I79_022343, UDP-N-acetylglucosamine--peptide N-acetylglucosaminyltransferase 110 kDa subunit in Cricetulus griseus [G3IF31]

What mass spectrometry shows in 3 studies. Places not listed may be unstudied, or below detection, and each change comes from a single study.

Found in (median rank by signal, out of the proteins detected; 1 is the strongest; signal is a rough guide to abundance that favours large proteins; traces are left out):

• CHO-K1 cells [rank 1900 of 4400 (3 studies, 1400 to 1900)]
• CHO-K1GS cells [rank 2000 of 4700 (1 study)]

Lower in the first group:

• stationary phase (168 h) vs exponential growth phase (96 h) [non-antibody-producing CHO-K1GS cells grown in shake-flask culture]: 1.5-fold (n=4)